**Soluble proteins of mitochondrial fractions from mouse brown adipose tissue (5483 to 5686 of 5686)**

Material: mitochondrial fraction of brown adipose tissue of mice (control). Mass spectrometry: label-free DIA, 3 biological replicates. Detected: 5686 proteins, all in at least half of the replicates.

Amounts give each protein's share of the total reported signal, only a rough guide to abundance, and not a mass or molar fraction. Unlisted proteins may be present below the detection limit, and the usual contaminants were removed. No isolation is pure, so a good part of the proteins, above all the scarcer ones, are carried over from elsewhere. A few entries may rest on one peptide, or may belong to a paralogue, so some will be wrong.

* Abi3bp, ABI family member 3-binding protein  2.6 ppm
* Zdhhc17, Palmitoyltransferase ZDHHC17  2.6 ppm, annotated in: Golgi and cytoplasmic vesicle membrane
* Gxylt1, Glucoside xylosyltransferase 1  2.6 ppm, annotated in: membrane
* Atp5mc2/Atp5mc3/Atp5mc1, ATP synthase F(0) complex subunit C2, mitochondrial  2.6 ppm, annotated in: mitochondrion
* Ppp1r12c, Protein phosphatase 1 regulatory subunit 12C  2.6 ppm, annotated in: cytoplasm and cytoskeleton
* Aktip, AKT-interacting protein  2.6 ppm, annotated in: cytoplasm and cell membrane
* Trmt1l, tRNA (guanine(27)-N(2))-dimethyltransferase  2.6 ppm, annotated in: nucleus and nucleolus
* Larp1b, La ribonucleoprotein domain family, member 1B  2.6 ppm
* Mpeg1, Macrophage-expressed gene 1 protein  2.5 ppm, annotated in: cytoplasmic vesicle membrane and cytoplasmic vesicle
* Gabpa, GA-binding protein alpha chain  2.5 ppm, annotated in: nucleus
* Dkc1, H/ACA ribonucleoprotein complex subunit DKC1  2.5 ppm, annotated in: nucleus and nucleolus
* Anapc7, Anaphase-promoting complex subunit 7  2.5 ppm, annotated in: cytoplasm and cytoskeleton
* Fyb1, FYN-binding protein 1  2.5 ppm, annotated in: cytoplasm and nucleus
* Il4i1, L-amino-acid oxidase  2.5 ppm, annotated in: secreted and cytoplasmic vesicle
* Ppip5k1, Inositol hexakisphosphate and diphosphoinositol-pentakisphosphate kinase 1  2.5 ppm, annotated in: cytoplasm and cytosol
* Rhd, Blood group Rh(D) polypeptide  2.5 ppm, annotated in: cell membrane
* Cnep1r1, Nuclear envelope phosphatase-regulatory subunit 1  2.5 ppm, annotated in: nucleus and cytoplasm
* Ddx20, Probable ATP-dependent RNA helicase DDX20  2.5 ppm, annotated in: cytoplasm and nucleus
* Cfap410, Cilia- and flagella-associated protein 410  2.5 ppm, annotated in: cell projection and cilium
* Plxna2, Plexin-A2  2.5 ppm, annotated in: cell membrane
* Ap4s1, AP-4 complex subunit sigma-1  2.5 ppm, annotated in: Golgi
* Msr1, Macrophage scavenger receptor types I and II  2.5 ppm, annotated in: membrane
* Camsap1, Calmodulin-regulated spectrin-associated protein 1  2.5 ppm, annotated in: cytoplasm and cytoskeleton
* Mag, Myelin-associated glycoprotein  2.5 ppm, annotated in: cell membrane and membrane raft
* Atp11a, Phospholipid-transporting ATPase IH  2.5 ppm, annotated in: cell membrane and early endosome
* Dnase1l1, Deoxyribonuclease-1-like 1  2.5 ppm, annotated in: endoplasmic reticulum
* Cul4b, Cullin-4B  2.5 ppm, annotated in: cytoplasm and nucleus
* Phactr4, Phosphatase and actin regulator 4  2.5 ppm, annotated in: cytoplasm and cell projection
* Tubb2b, Tubulin beta-2B chain  2.5 ppm, annotated in: cytoplasm and cytoskeleton
* Pip4k2c, Phosphatidylinositol 5-phosphate 4-kinase type-2 gamma  2.4 ppm, annotated in: endoplasmic reticulum and cytoplasm
* Nhp2, H/ACA ribonucleoprotein complex subunit 2  2.4 ppm, annotated in: nucleus and nucleolus
* Clec4a1, C-type lectin domain family 4, member a1  2.4 ppm
* Dym, Dymeclin  2.4 ppm, annotated in: cytoplasm and Golgi
* Taok2, Serine/threonine-protein kinase TAO2  2.4 ppm, annotated in: cytoplasmic vesicle membrane and cytoplasm
* Arhgap21, Rho GTPase-activating protein 21  2.4 ppm, annotated in: Golgi and cell junction
* Ptafr, Platelet-activating factor receptor  2.4 ppm, annotated in: cell membrane
* Kcnab2, Voltage-gated potassium channel subunit beta-2  2.4 ppm, annotated in: cytoplasm and membrane
* Prune2, Protein prune homolog 2  2.4 ppm, annotated in: cytoplasm
* Lig3, DNA ligase 3  2.4 ppm, annotated in: nucleus
* Mup2, Major urinary protein 2  2.4 ppm, annotated in: secreted
* Tbc1d1, TBC1 domain family member 1  2.4 ppm, annotated in: nucleus
* Prg3, Proteoglycan 3  2.4 ppm
* Thap11, THAP domain-containing protein 11  2.4 ppm, annotated in: nucleus and cytoplasm
* Pdcl3, Phosducin-like protein 3  2.4 ppm, annotated in: cytoplasm and perinuclear region
* Rnasel, 2-5A-dependent ribonuclease  2.4 ppm, annotated in: cytoplasm and mitochondrion
* Fbn2, Fibrillin-2  2.3 ppm, annotated in: secreted and extracellular space
* Sipa1l1, Signal-induced proliferation-associated 1-like protein 1  2.3 ppm, annotated in: cytoplasm and cytoskeleton
* Dlg3, Disks large homolog 3  2.3 ppm
* Kirrel1, Kin of IRRE-like protein 1  2.3 ppm, annotated in: cell membrane
* Cd22, B-cell receptor CD22  2.3 ppm, annotated in: cell membrane
* Hmgn5, High mobility group nucleosome-binding domain-containing protein 5  2.3 ppm, annotated in: nucleus
* Ncf2, Neutrophil cytosol factor 2  2.3 ppm, annotated in: cytoplasm
* Ubac1, Ubiquitin-associated domain-containing protein 1  2.3 ppm, annotated in: cytoplasm
* Slc14a1, Urea transporter 1  2.3 ppm, annotated in: cell membrane and basolateral cell membrane
* Crlf2, Cytokine receptor-like factor 2  2.2 ppm, annotated in: cell membrane and secreted
* Dclk1, Serine/threonine-protein kinase DCLK1  2.2 ppm
* Serpinb6c, Serine (or cysteine) peptidase inhibitor, clade B, member 6c  2.2 ppm
* Itfg2, KICSTOR complex protein ITFG2  2.2 ppm, annotated in: lysosome
* Sart1, U4/U6.U5 tri-snRNP-associated protein 1  2.2 ppm, annotated in: nucleus
* Dhtkd1, 2-oxoadipate dehydrogenase complex component E1  2.2 ppm, annotated in: mitochondrion
* Sbf2, Myotubularin-related protein 13  2.2 ppm, annotated in: cytoplasm and perinuclear region
* Enkur, Enkurin  2.2 ppm, annotated in: cytoplasm and cytoskeleton
* Lyrm2, LYR motif-containing protein 2  2.2 ppm, annotated in: mitochondrion
* Apbb2, Amyloid beta precursor protein binding family B member 2  2.2 ppm, annotated in: endoplasmic reticulum and Golgi
* Kctd2, BTB/POZ domain-containing protein KCTD2  2.1 ppm
* Afg2b, ATPase family gene 2 protein homolog B  2.1 ppm, annotated in: cytoplasm and cytoskeleton
* Napb, Beta-soluble NSF attachment protein  2.1 ppm, annotated in: membrane
* Dpy30, Protein dpy-30 homolog  2.1 ppm, annotated in: nucleus and Golgi
* Prex2, Phosphatidylinositol 3,4,5-trisphosphate-dependent Rac exchanger 2 protein  2.1 ppm
* Ncbp3, Nuclear cap-binding protein subunit 3  2.1 ppm, annotated in: nucleus and cytoplasm
* Anapc5, Anaphase-promoting complex subunit 5  2.1 ppm, annotated in: nucleus and cytoplasm
* Nefh, Neurofilament heavy polypeptide  2.1 ppm, annotated in: cytoplasm and cytoskeleton
* Txndc9, Thioredoxin domain-containing protein 9  2.1 ppm, annotated in: cytoplasm and nucleus
* Emc9, ER membrane protein complex subunit 9  2.1 ppm, annotated in: endoplasmic reticulum
* Lynx1, Ly-6/neurotoxin-like protein 1  2.1 ppm, annotated in: cell membrane and cell projection
* Mlf2, Myeloid leukemia factor 2  2.1 ppm, annotated in: cytoplasm and nucleus
* Thrap3, Thyroid hormone receptor-associated protein 3  2.1 ppm, annotated in: nucleus and nucleoplasm
* Gm55359, Predicted gene, 55359  2 ppm
* H3-5/H3-3a, Histone H3.3C  2 ppm, annotated in: nucleus and chromosome
* Mis18bp1, Mis18-binding protein 1  2 ppm, annotated in: nucleus and chromosome
* Myl9, Myosin regulatory light polypeptide 9  2 ppm, annotated in: cytoplasm and cytoskeleton
* Saal1, Protein SAAL1  2 ppm, annotated in: nucleus
* Ccar2, Cell cycle and apoptosis regulator protein 2  2 ppm, annotated in: nucleus and cytoplasm
* Mest, Mesoderm-specific transcript protein  2 ppm, annotated in: endoplasmic reticulum
* Bag4, BAG family molecular chaperone regulator 4  2 ppm, annotated in: cytoplasm
* Gtf2e1, General transcription factor IIE subunit 1  2 ppm, annotated in: nucleus
* Plrg1, Pleiotropic regulator 1  2 ppm, annotated in: nucleus
* Septin3, Neuronal-specific septin-3  2 ppm, annotated in: cytoplasm and cytoskeleton
* Q9DAY5, UPF0669 protein C6orf120 homolog  2 ppm, annotated in: secreted
* Mmp9, Matrix metalloproteinase-9  1.9 ppm, annotated in: secreted and extracellular space
* Triobp, TRIO and F-actin-binding protein  1.9 ppm, annotated in: nucleus and cytoplasm
* Atg2b, Autophagy-related protein 2 homolog B  1.9 ppm, annotated in: preautophagosomal structure membrane and lipid droplet
* Ifi27, Interferon, alpha-inducible protein 27  1.9 ppm
* Retnlg, Resistin-like gamma  1.9 ppm, annotated in: secreted
* Cwc27, Spliceosome-associated protein CWC27 homolog  1.9 ppm, annotated in: nucleus
* Atp1b2, Sodium/potassium-transporting ATPase subunit beta-2  1.9 ppm, annotated in: cell membrane
* Herc2, E3 ubiquitin-protein ligase HERC2  1.9 ppm, annotated in: cytoplasm and cytoskeleton
* Tsc1, Hamartin  1.9 ppm, annotated in: lysosome and cytoplasm
* Tacc2, Transforming acidic coiled-coil-containing protein 2  1.9 ppm, annotated in: cytoplasm and nucleus
* Usp30, Ubiquitin carboxyl-terminal hydrolase 30  1.9 ppm, annotated in: mitochondrion
* Inpp5k, Inositol polyphosphate 5-phosphatase K  1.8 ppm, annotated in: endoplasmic reticulum and cytoplasm
* Ptger3, Prostaglandin E2 receptor EP3 subtype  1.8 ppm, annotated in: cell membrane
* Snrpf, Small nuclear ribonucleoprotein F  1.8 ppm, annotated in: cytoplasm and cytosol
* Ccdc6, Coiled-coil domain-containing protein 6  1.8 ppm, annotated in: cytoplasm and cytoskeleton
* Arl4a, ADP-ribosylation factor-like protein 4A  1.8 ppm, annotated in: cell membrane and cytoplasm
* Srsf4, Serine/arginine-rich splicing factor 4  1.8 ppm, annotated in: nucleus
* Entpd7, Ectonucleoside triphosphate diphosphohydrolase 7  1.8 ppm, annotated in: cytoplasmic vesicle membrane
* Eif2b1, Translation initiation factor eIF2B subunit alpha  1.8 ppm, annotated in: cytoplasm and cytosol
* Snrnp40, U5 small nuclear ribonucleoprotein 40 kDa protein  1.8 ppm, annotated in: nucleus
* Prss23, Serine protease 23  1.8 ppm, annotated in: secreted
* Cryl1, Lambda-crystallin homolog  1.7 ppm, annotated in: cytoplasm
* Chchd5, Coiled-coil-helix-coiled-coil-helix domain-containing protein 5  1.7 ppm, annotated in: mitochondrion
* Ighv3-6, Ig heavy chain V region 3-6  1.7 ppm
* Ndc1, Nucleoporin NDC1  1.7 ppm, annotated in: nucleus and nuclear pore complex
* Fbln1, Fibulin-1  1.7 ppm, annotated in: secreted and extracellular space
* Ptprr, Receptor-type tyrosine-protein phosphatase R  1.7 ppm, annotated in: cell membrane and cytoplasm
* Atp5c1, ATP synthase subunit gamma  1.7 ppm
* Mtcl2, Microtubule cross-linking factor 2  1.7 ppm, annotated in: secreted and cytoplasm
* Lztr1, Leucine-zipper-like transcriptional regulator 1  1.7 ppm, annotated in: endomembrane system and recycling endosome
* Cox8a, Cytochrome c oxidase subunit 8A, mitochondrial  1.7 ppm, annotated in: mitochondrion
* Ireb2, Iron-responsive element-binding protein 2  1.7 ppm, annotated in: cytoplasm
* Prph, Peripherin  1.7 ppm, annotated in: cytoplasm and cytoskeleton
* Stx3, Syntaxin-3  1.7 ppm, annotated in: membrane and photoreceptor inner segment
* Slc26a2, Sulfate transporter  1.7 ppm, annotated in: cell membrane and apical cell membrane
* Fbln2, Fibulin-2  1.6 ppm, annotated in: secreted and extracellular space
* Dhx16, RNA helicase  1.6 ppm
* Tmbim1, Protein lifeguard 3  1.6 ppm, annotated in: membrane and lysosome
* Pik3cb, Phosphatidylinositol 4,5-bisphosphate 3-kinase catalytic subunit beta isoform  1.6 ppm, annotated in: cytoplasm and nucleus
* Alg3, Dol-P-Man:Man(5)GlcNAc(2)-PP-Dol alpha-1,3-mannosyltransferase  1.6 ppm, annotated in: endoplasmic reticulum
* Smarcad1, SWI/SNF-related matrix-associated actin-dependent regulator of chromatin subfamily A containing DEAD/H box 1  1.6 ppm, annotated in: nucleus and chromosome
* Pak1ip1, p21-activated protein kinase-interacting protein 1  1.6 ppm, annotated in: nucleus and nucleolus
* Ncbp1, Nuclear cap-binding protein subunit 1  1.6 ppm, annotated in: nucleus and cytoplasm
* Ell, RNA polymerase II elongation factor ELL  1.6 ppm, annotated in: nucleus and cajal body
* Plcl1, Inactive phospholipase C-like protein 1  1.6 ppm, annotated in: cytoplasm
* Afap1, Actin filament-associated protein 1  1.6 ppm, annotated in: cytoplasm and cytoskeleton
* Heatr6, HEAT repeat-containing protein 6  1.6 ppm
* Ccdc43, Coiled-coil domain-containing protein 43  1.5 ppm
* Dhx40, Probable ATP-dependent RNA helicase DHX40  1.5 ppm
* Nhsl3, NHS-like protein 3  1.5 ppm
* Yif1a, Protein YIF1A  1.5 ppm, annotated in: endoplasmic reticulum and Golgi
* Fcgr4, Low affinity immunoglobulin gamma Fc region receptor III-A  1.5 ppm, annotated in: cell membrane
* Tcof1, Treacle protein  1.5 ppm, annotated in: nucleus and nucleolus
* Gca, Grancalcin  1.5 ppm, annotated in: cytoplasm and cytoplasmic granule membrane
* AF366264, cDNA sequence AF366264  1.5 ppm
* Ptma, Prothymosin alpha  1.5 ppm, annotated in: nucleus
* Bcas1, Breast carcinoma-amplified sequence 1 homolog  1.5 ppm, annotated in: cytoplasm
* Nrip2, Nuclear receptor-interacting protein 2  1.5 ppm, annotated in: nucleus
* Snap25, Synaptosomal-associated protein 25  1.4 ppm, annotated in: cytoplasm and perinuclear region
* Dhx57, Putative ATP-dependent RNA helicase DHX57  1.4 ppm
* Ubxn8, UBX domain-containing protein 8  1.4 ppm, annotated in: endoplasmic reticulum
* Ppp1r13l, RelA-associated inhibitor  1.4 ppm, annotated in: cytoplasm and nucleus
* Maea, E3 ubiquitin-protein transferase MAEA  1.4 ppm, annotated in: cytoplasm and nucleus
* Wdr47, WD repeat-containing protein 47  1.4 ppm, annotated in: cytoplasm and cytoskeleton
* Nudcd1, NudC domain-containing protein 1  1.4 ppm, annotated in: cytoplasm and nucleus
* Reck, Reversion-inducing cysteine-rich protein with Kazal motifs  1.4 ppm, annotated in: cell membrane
* Pold1, DNA polymerase delta catalytic subunit  1.4 ppm, annotated in: nucleus
* Chtop, Chromatin target of PRMT1 protein  1.4 ppm, annotated in: nucleus and nucleolus
* Proc, Vitamin K-dependent protein C  1.3 ppm, annotated in: secreted and Golgi
* Pwp1, Periodic tryptophan protein 1 homolog  1.3 ppm, annotated in: nucleus and nucleolus
* Myom3, Myomesin-3  1.3 ppm, annotated in: cytoplasm and myofibril
* Slc35d1, Nucleotide sugar transporter SLC35D1  1.3 ppm, annotated in: endoplasmic reticulum
* H3c2, Histone H3.2  1.3 ppm, annotated in: nucleus and chromosome
* Fndc3b, Fibronectin type III domain-containing protein 3B  1.3 ppm, annotated in: membrane
* Ddx59, Probable ATP-dependent RNA helicase DDX59  1.3 ppm, annotated in: cytoplasm and nucleus
* Arvcf, Splicing regulator ARVCF  1.2 ppm, annotated in: cell junction and adherens junction
* Atg4c, Cysteine protease ATG4C  1.2 ppm, annotated in: cytoplasm
* Pgap1, GPI inositol-deacylase  1.2 ppm, annotated in: endoplasmic reticulum
* Pelp1, Proline-, glutamic acid- and leucine-rich protein 1  1.2 ppm, annotated in: nucleus and nucleolus
* Dolpp1, Dolichyldiphosphatase 1  1.2 ppm, annotated in: endoplasmic reticulum
* Sestd1, SEC14 domain and spectrin repeat-containing protein 1  1.2 ppm
* Arhgef10, Rho guanine nucleotide exchange factor 10  1.2 ppm
* Mt2, Metallothionein-2  1.1 ppm
* Cdc23, Cell division cycle protein 23 homolog  1.1 ppm
* Ppil2, RING-type E3 ubiquitin-protein ligase PPIL2  1.1 ppm, annotated in: nucleus
* P2rx1, P2X purinoceptor 1  1.1 ppm, annotated in: cell membrane
* Irf2bpl, Probable E3 ubiquitin-protein ligase IRF2BPL  1.1 ppm, annotated in: nucleus
* Rbks, Ribokinase  1.1 ppm, annotated in: cytoplasm and nucleus
* U2af1l4, Splicing factor U2AF 26 kDa subunit  1.1 ppm, annotated in: nucleus and cytoplasm
* Tmem176b, Transmembrane protein 176B  1.1 ppm, annotated in: nucleus
* Pstpip2, Proline-serine-threonine phosphatase-interacting protein 2  1.1 ppm, annotated in: cytoplasm and membrane
* Ptp4a3, Protein tyrosine phosphatase type IVA 3  1.1 ppm, annotated in: cell membrane and early endosome
* Enpp1, Ectonucleotide pyrophosphatase/phosphodiesterase family member 1  1.1 ppm, annotated in: cell membrane and basolateral cell membrane
* Rfc1, Replication factor C subunit 1  1 ppm, annotated in: nucleus
* Nectin1, Nectin-1  1 ppm, annotated in: cell membrane and cell junction
* Abl2, Tyrosine-protein kinase ABL2  1 ppm, annotated in: cytoplasm and cytoskeleton
* Cmklr1, Chemerin-like receptor 1  1 ppm, annotated in: cell membrane
* Dnai3, Dynein axonemal intermediate chain 3  1 ppm, annotated in: cytoplasm
* Rfc3, Replication factor C subunit 3  0.98 ppm, annotated in: nucleus
* Fbxw8, F-box/WD repeat-containing protein 8  0.98 ppm, annotated in: cytoplasm and perinuclear region
* Slc26a11, Sodium-independent sulfate anion transporter  0.96 ppm, annotated in: cell membrane and lysosome
* Snx16, Sorting nexin-16  0.92 ppm, annotated in: early endosome membrane and late endosome membrane
* Spring1, SREBP regulating gene protein  0.91 ppm, annotated in: Golgi
* Tiam1, Rho guanine nucleotide exchange factor TIAM1  0.91 ppm, annotated in: cell junction and cell membrane
* Slco2b1, Solute carrier organic anion transporter family member 2B1  0.82 ppm, annotated in: cell membrane and basal cell membrane
* Mup8, Major urinary protein 5  0.82 ppm
* Rbm28, RNA-binding protein 28  0.76 ppm, annotated in: nucleus and nucleolus
* Paat, ATPase PAAT  0.75 ppm, annotated in: cytoplasm and mitochondrion
* H2ax, Histone H2AX  0.54 ppm, annotated in: nucleus and chromosome
* Usp46, Ubiquitin carboxyl-terminal hydrolase 46  0.51 ppm, annotated in: cytoplasm
* Hs1bp3, HCLS1-binding protein 3  0.5 ppm
* Mt1, Metallothionein-1  0.36 ppm
* Dph7, Diphthine methyltransferase  0.33 ppm
* Dop1a, Protein DOP1A  0.26 ppm, annotated in: Golgi
* Igkv6-13, Immunoglobulin kappa variable 6-13  0.1 ppm